APZ42_019005, Putative ETHE1 protein in Daphnia magna [A0A162CPD9]

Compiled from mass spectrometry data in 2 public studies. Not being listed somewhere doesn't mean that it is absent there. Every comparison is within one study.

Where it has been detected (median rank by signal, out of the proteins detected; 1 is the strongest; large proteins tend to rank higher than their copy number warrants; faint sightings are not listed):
• gut; #230 of 5000 (1 study)
• whole body; #260 of 4400 (1 study)
• whole organism; #340 of 2300 (1 study)